Rho GTPase activating protein 22 (Arhgap22), Rattus norvegicus

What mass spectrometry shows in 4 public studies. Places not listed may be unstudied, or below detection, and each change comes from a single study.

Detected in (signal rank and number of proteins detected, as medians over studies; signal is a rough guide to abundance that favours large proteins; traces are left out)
NR8383 cells	#1700 of 6000 (1 study)

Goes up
angiotumoroid (tumor cells plus microvascular fragments) vs microvascular fragment spheroid [angiotumoroids of primary rat breast tumor cells co-cultured with adipose-derived microvascular fragments in low-attachment culture vs spheroids of rat adipose-derived microvascular fragments grown in low-attachment culture]: quantified only in Angiotumoroid (n=4)
NHE6 knockout vs wild type [hippocampus of 8.5-month-old male rats]: 1.3-fold (n=7)

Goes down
angiotumoroid (tumor cells plus microvascular fragments) vs tumor cell spheroid [angiotumoroids of primary rat breast tumor cells co-cultured with adipose-derived microvascular fragments in low-attachment culture vs spheroids of primary rat breast tumor cells grown in low-attachment culture]: 3.6-fold (n=4)

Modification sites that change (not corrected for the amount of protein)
S25 phosphorylation (A0A0G2JTT7): cyclosporine A (3 days) vs saline vehicle [kidney of Wistar rats]: 1.5-fold higher (n=4)